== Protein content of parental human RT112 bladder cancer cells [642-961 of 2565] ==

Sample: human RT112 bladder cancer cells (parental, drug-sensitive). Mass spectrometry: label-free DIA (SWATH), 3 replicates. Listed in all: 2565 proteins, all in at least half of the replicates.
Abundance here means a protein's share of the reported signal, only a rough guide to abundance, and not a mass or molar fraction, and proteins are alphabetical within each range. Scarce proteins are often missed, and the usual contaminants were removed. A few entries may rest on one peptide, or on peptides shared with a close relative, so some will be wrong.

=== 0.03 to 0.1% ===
Symbol	Protein name
AAGAB	Alpha- and gamma-adaptin-binding protein p34
AIMP1	Aminoacyl tRNA synthase complex-interacting multifunctional protein 1
AK2	Adenylate kinase 2, mitochondrial
AKR1A1	Aldo-keto reductase family 1 member A1
ALDH16A1	Aldehyde dehydrogenase family 16 member A1
ALDH1L1	Cytosolic 10-formyltetrahydrofolate dehydrogenase
ALDH9A1	4-trimethylaminobutyraldehyde dehydrogenase
ANXA2	Annexin A2
APP	Amyloid-beta precursor protein
ARCN1	Coatomer subunit delta
ARFGAP2	ADP-ribosylation factor GTPase-activating protein 2
ARL3	ADP-ribosylation factor-like protein 3
ARMC1	Armadillo repeat-containing protein 1
ATP1A4	Sodium/potassium-transporting ATPase subunit alpha-4
ATP5F1B	ATP synthase F(1) complex subunit beta, mitochondrial
BCAS2	Pre-mRNA-splicing factor SPF27
BLMH	Bleomycin hydrolase
BOP1	Ribosome biogenesis protein BOP1
CAST	Calpastatin
CBFB	Core-binding factor subunit beta
CBX1	Chromobox protein homolog 1
CCT3	T-complex protein 1 subunit gamma
CDC26	Anaphase-promoting complex subunit CDC26
CDK2	Cyclin-dependent kinase 2
CFB	Complement factor B
CIAO2B	Cytosolic iron-sulfur assembly component 2B
CMPK1	UMP-CMP kinase
CNOT2	CCR4-NOT transcription complex subunit 2
COLGALT1	Procollagen galactosyltransferase 1
CORO1C	Coronin-1C
CPNE1	Copine-1
CPSF6	Cleavage and polyadenylation specificity factor subunit 6
CREG1	Protein CREG1
CRIP2	Cysteine-rich protein 2
CRKL	Crk-like protein
CTBP1	C-terminal-binding protein 1
CTNNA1	Catenin alpha-1
CTNND1	Catenin delta-1
CTTN	Src substrate cortactin
CXorf38	Uncharacterized protein CXorf38
DAZAP1	DAZ-associated protein 1
DCUN1D1	DCN1-like protein 1
DDX3X	ATP-dependent RNA helicase DDX3X
DDX6	Probable ATP-dependent RNA helicase DDX6
DEK	Protein DEK
DHX9	ATP-dependent RNA helicase A
DNAJA1	DnaJ homolog subfamily A member 1
DUT	Deoxyuridine 5'-triphosphate nucleotidohydrolase, mitochondrial
EHD1	EH domain-containing protein 1
EIF3A	Eukaryotic translation initiation factor 3 subunit A
EIF3G	Eukaryotic translation initiation factor 3 subunit G
EIF4A3	Eukaryotic initiation factor 4A-III
EIF5B	Eukaryotic translation initiation factor 5B
ELOB	Elongin-B
ENAH	Protein enabled homolog
EWSR1	RNA-binding protein EWS
EXOSC2	Exosome complex component RRP4
EXOSC5	Exosome complex component RRP46
FAM98B	Protein FAM98B
GABPA	GA-binding protein alpha chain
GFPT1	Glutamine--fructose-6-phosphate aminotransferase [isomerizing] 1
GFUS	GDP-L-fucose synthase
GMPS	GMP synthase [glutamine-hydrolyzing]
GOSR1	Golgi SNAP receptor complex member 1
GPS1	COP9 signalosome complex subunit 1
GSS	Glutathione synthetase
H1-4	Histone H1.4
HADH	Hydroxyacyl-coenzyme A dehydrogenase, mitochondrial
HADHB	Trifunctional enzyme subunit beta, mitochondrial
HDGF	Hepatoma-derived growth factor
HDGFL2	Hepatoma-derived growth factor-related protein 2
HDLBP	Vigilin
HEXIM1	Protein HEXIM1
HSPA4	Heat shock 70 kDa protein 4
HSPH1	Heat shock protein 105 kDa
ILF3	Interleukin enhancer-binding factor 3
ILKAP	Integrin-linked kinase-associated serine/threonine phosphatase 2C
IPO5	Importin-5
ITSN2	Intersectin-2
LAD1	Ladinin-1
LARP4B	La-related protein 4B
LYPLAL1	Lysophospholipase-like protein 1
MACROH2A1	Core histone macro-H2A.1
MANF	Mesencephalic astrocyte-derived neurotrophic factor
MAPRE3	Microtubule-associated protein RP/EB family member 3
MARCKS	Myristoylated alanine-rich C-kinase substrate
MAT2A	S-adenosylmethionine synthase isoform type-2
MATR3	Matrin-3
MCM7	DNA replication licensing factor MCM7
METAP2	Methionine aminopeptidase 2
MPHOSPH10	U3 small nucleolar ribonucleoprotein protein MPP10
MYO1B	Unconventional myosin-Ib
NAMPT	Nicotinamide phosphoribosyltransferase
NAP1L4	Nucleosome assembly protein 1-like 4
NIT2	Omega-amidase NIT2
NME1	Nucleoside diphosphate kinase A
NOP2	28S rRNA (cytosine(4447)-C(5))-methyltransferase
NUFIP2	FMR1-interacting protein NUFIP2
NUP93	Nuclear pore complex protein Nup93
PADI3	Protein-arginine deiminase type-3
PEA15	Astrocytic phosphoprotein PEA-15
PES1	Pescadillo homolog
PFKP	ATP-dependent 6-phosphofructokinase, platelet type
PKM	Pyruvate kinase PKM
PLOD3	Multifunctional procollagen lysine hydroxylase and glycosyltransferase LH3
PPIH	Peptidyl-prolyl cis-trans isomerase H
PPME1	Protein phosphatase methylesterase 1
PPP6C	Serine/threonine-protein phosphatase 6 catalytic subunit
PRPF38A	Pre-mRNA-splicing factor 38A
PSMB2	Proteasome subunit beta type-2
PSMC5	26S proteasome regulatory subunit 8
PSMD2	26S proteasome non-ATPase regulatory subunit 2
RAB7A	Ras-related protein Rab-7a
RBM39	RNA-binding protein 39
RBM4	RNA-binding protein 4
REXO2	Oligoribonuclease, mitochondrial
RHOH	Rho-related GTP-binding protein RhoH
RIDA	2-iminobutanoate/2-iminopropanoate deaminase
RPS19BP1	Active regulator of SIRT1
RPS29	Small ribosomal subunit protein uS14
S100A2	Protein S100-A2
SAP18	Histone deacetylase complex subunit SAP18
SEC23IP	SEC23-interacting protein
SEH1L	Nucleoporin SEH1
SEPTIN9	Septin-9
SHROOM1	Protein Shroom1
SLAIN2	SLAIN motif-containing protein 2
SLC25A5	ADP/ATP translocase 2
SNRNP40	U5 small nuclear ribonucleoprotein 40 kDa protein
SRRM2	Serine/arginine repetitive matrix protein 2
SRSF5	Serine/arginine-rich splicing factor 5
ST14	Suppressor of tumorigenicity 14 protein
STIP1	Stress-induced-phosphoprotein 1
STK24	Serine/threonine-protein kinase 24
SUPT16H	FACT complex subunit SPT16
TFCP2	Alpha-globin transcription factor CP2
TMSB10	Thymosin beta-10
TMSB4X	Thymosin beta-4
TNPO1	Transportin-1
TPR	Nucleoprotein TPR
TRIM29	Tripartite motif-containing protein 29
TTLL12	Tubulin--tyrosine ligase-like protein 12
TUBB2A	Tubulin beta-2A chain
TXLNA	Alpha-taxilin
TXNDC5	Thioredoxin domain-containing protein 5
U2AF2	Splicing factor U2AF 65 kDa subunit
UBE2A	Ubiquitin-conjugating enzyme E2 A
UBQLN1	Ubiquilin-1
UBR7	Putative E3 ubiquitin-protein ligase UBR7
UGP2	UTP--glucose-1-phosphate uridylyltransferase
USP14	Ubiquitin carboxyl-terminal hydrolase 14
VPS35	Vacuolar protein sorting-associated protein 35
WASF2	Actin-binding protein WASF2
WNK1	Serine/threonine-protein kinase WNK1
YWHAH	14-3-3 protein eta

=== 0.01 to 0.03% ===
Symbol	Protein name
AARS1	Alanine--tRNA ligase, cytoplasmic
ACOT9	Acyl-coenzyme A thioesterase 9, mitochondrial
ACSL4	Long-chain-fatty-acid--CoA ligase 4
ACTA1	Actin, alpha skeletal muscle
ADISSP	Adipose-secreted signaling protein
AHNAK	Neuroblast differentiation-associated protein AHNAK
AK1	Adenylate kinase isoenzyme 1
AKR1C2	Aldo-keto reductase family 1 member C2
AKR7A2	Aflatoxin B1 aldehyde reductase member 2
AKT1S1	Proline-rich AKT1 substrate 1
ANP32A	Acidic leucine-rich nuclear phosphoprotein 32 family member A
ANXA11	Annexin A11
ANXA3	Annexin A3
AP1G2	AP-1 complex subunit gamma-like 2
API5	Apoptosis inhibitor 5
ATXN2L	Ataxin-2-like protein
BAG3	BAG family molecular chaperone regulator 3
BCAP31	B-cell receptor-associated protein 31
BPNT1	3'(2'),5'-bisphosphate nucleotidase 1
BUB3	Mitotic checkpoint protein BUB3
CAP1	Adenylyl cyclase-associated protein 1
CAPRIN1	Caprin-1
CCAR2	Cell cycle and apoptosis regulator protein 2
CEACAM8	Cell adhesion molecule CEACAM8
CFL2	Cofilin-2
CHORDC1	Cysteine and histidine-rich domain-containing protein 1
CLTA	Clathrin light chain A
CLTC	Clathrin heavy chain 1
CLUH	Clustered mitochondria protein homolog
COL6A3	Collagen alpha-3(VI) chain
CREB1	Cyclic AMP-responsive element-binding protein 1
CSRP1	Cysteine and glycine-rich protein 1
CST3	Cystatin-C
CTPS1	CTP synthase 1
DARS1	Aspartate--tRNA ligase, cytoplasmic
DBNL	Drebrin-like protein
DCTD	Deoxycytidylate deaminase
DDX1	ATP-dependent RNA helicase DDX1
DDX18	ATP-dependent RNA helicase DDX18
DDX21	Nucleolar RNA helicase 2
DDX47	Probable ATP-dependent RNA helicase DDX47
DDX56	Probable ATP-dependent RNA helicase DDX56
DNAJB1	DnaJ homolog subfamily B member 1
DNPEP	Aspartyl aminopeptidase
DYNC1LI1	Cytoplasmic dynein 1 light intermediate chain 1
ECHS1	Enoyl-CoA hydratase, mitochondrial
EIF2AK2	Interferon-induced, double-stranded RNA-activated protein kinase
EIF3K	Eukaryotic translation initiation factor 3 subunit K
EIF3L	Eukaryotic translation initiation factor 3 subunit L
EIF4G1	Eukaryotic translation initiation factor 4 gamma 1
ERLIN2	Erlin-2
ERO1A	ERO1-like protein alpha
EZR	Ezrin
FAM98A	Protein FAM98A
FDPS	Farnesyl pyrophosphate synthase
FH	Fumarate hydratase, mitochondrial
G3BP2	Ras GTPase-activating protein-binding protein 2
GALE	UDP-glucose 4-epimerase
GCN1	Stalled ribosome sensor GCN1
GMPPA	Mannose-1-phosphate guanylyltransferase regulatory subunit alpha
GNB1	Guanine nucleotide-binding protein G(I)/G(S)/G(T) subunit beta-1
GOLGA2	Golgin subfamily A member 2
GOT2	Aspartate aminotransferase, mitochondrial
GRWD1	Glutamate-rich WD repeat-containing protein 1
GSTP1	Glutathione S-transferase P
GTF3C5	General transcription factor 3C polypeptide 5
HGH1	Protein HGH1 homolog
HLA-E	HLA class I histocompatibility antigen, alpha chain E
HNRNPF	Heterogeneous nuclear ribonucleoprotein F
HNRNPR	Heterogeneous nuclear ribonucleoprotein R
HNRNPUL1	Heterogeneous nuclear ribonucleoprotein U-like protein 1
HSD17B4	Peroxisomal multifunctional enzyme type 2
IGFBP3	Insulin-like growth factor-binding protein 3
IK	Protein Red
IQGAP1	Ras GTPase-activating-like protein IQGAP1
ITM2B	Integral membrane protein 2B
KARS1	Lysine--tRNA ligase
KPNB1	Importin subunit beta-1
KRT18	Keratin, type I cytoskeletal 18
LAMTOR4	Ragulator complex protein LAMTOR4
LDHB	L-lactate dehydrogenase B chain
LMNB2	Lamin-B2
LRPAP1	Alpha-2-macroglobulin receptor-associated protein
LRRC40	Leucine-rich repeat-containing protein 40
LUC7L2	Putative RNA-binding protein Luc7-like 2
LZIC	Protein LZIC
MAOA	Amine oxidase [flavin-containing] A
MAPK3	Mitogen-activated protein kinase 3
MARCKSL1	MARCKS-related protein
MCMBP	Mini-chromosome maintenance complex-binding protein
MPO	Myeloperoxidase
MSH2	DNA mismatch repair protein Msh2
MYG1	MYG1 exonuclease
NAA15	N-alpha-acetyltransferase 15, NatA auxiliary subunit
NARS1	Asparagine--tRNA ligase, cytoplasmic
NASP	Nuclear autoantigenic sperm protein
NAXE	NAD(P)H-hydrate epimerase
NCKAP1	Nck-associated protein 1
NECAP2	Adaptin ear-binding coat-associated protein 2
NSFL1C	NSFL1 cofactor p47
NUBP2	Cytosolic Fe-S cluster assembly factor NUBP2
NUDCD2	NudC domain-containing protein 2
NUP37	Nucleoporin Nup37
PABPN1	Polyadenylate-binding protein 2
PAFAH1B3	Platelet-activating factor acetylhydrolase IB subunit alpha1
PAK2	Serine/threonine-protein kinase PAK 2
PAPSS1	Bifunctional 3'-phosphoadenosine 5'-phosphosulfate synthase 1
PARP1	Poly [ADP-ribose] polymerase 1
PBXIP1	Pre-B-cell leukemia transcription factor-interacting protein 1
PDCD6IP	Programmed cell death 6-interacting protein
PGM5	Phosphoglucomutase-like protein 5
PIR	Pirin
PPIA	Peptidyl-prolyl cis-trans isomerase A
PPIC	Peptidyl-prolyl cis-trans isomerase C
PSMD10	26S proteasome non-ATPase regulatory subunit 10
PSMD13	26S proteasome non-ATPase regulatory subunit 13
PSME2	Proteasome activator complex subunit 2
PTBP3	Polypyrimidine tract-binding protein 3
PXN	Paxillin
RAB1A	Ras-related protein Rab-1A
RAB5C	Ras-related protein Rab-5C
RABIF	Guanine nucleotide exchange factor MSS4
RANBP3	Ran-binding protein 3
RASA1	Ras GTPase-activating protein 1
RCN2	Reticulocalbin-2
RPIA	Ribose-5-phosphate isomerase
RPL13	Large ribosomal subunit protein eL13
RSL1D1	Ribosomal L1 domain-containing protein 1
RTCA	RNA 3'-terminal phosphate cyclase
SAR1B	Small COPII coat GTPase SAR1B
SCARB2	Lysosome membrane protein 2
SCOC	Short coiled-coil protein
SDC1	Syndecan-1
SEC16A	Protein transport protein Sec16A
SEC23B	Protein transport protein Sec23B
SEC24C	Protein transport protein Sec24C
SEPHS1	Selenide, water dikinase 1
SEPTIN7	Septin-7
SF1	Splicing factor 1
SHMT2	Serine hydroxymethyltransferase, mitochondrial
SLC38A2	Sodium-coupled neutral amino acid symporter 2
SMC2	Structural maintenance of chromosomes protein 2
SNCG	Gamma-synuclein
SNRNP70	U1 small nuclear ribonucleoprotein 70 kDa
SRP54	Signal recognition particle subunit SRP54
SRP72	Signal recognition particle subunit SRP72
STUB1	E3 ubiquitin-protein ligase CHIP
SUCLA2	Succinate--CoA ligase [ADP-forming] subunit beta, mitochondrial
TAGLN2	Transgelin-2
THOC3	THO complex subunit 3
TOLLIP	Toll-interacting protein
TOMM22	Mitochondrial import receptor subunit TOM22 homolog
TPD52L1	Tumor protein D53
TUBB3	Tubulin beta-3 chain
UBA2	SUMO-activating enzyme subunit 2
UBFD1	Ubiquitin domain-containing protein UBFD1
UBTF	Nucleolar transcription factor 1
UBXN1	UBX domain-containing protein 1
UCK2	Uridine-cytidine kinase 2
UFC1	Ubiquitin-fold modifier-conjugating enzyme 1
USO1	General vesicular transport factor p115
VDAC1	Non-selective voltage-gated ion channel VDAC1
WBP11	WW domain-binding protein 11
WDR1	WD repeat-containing protein 1
ZNF326	DBIRD complex subunit ZNF326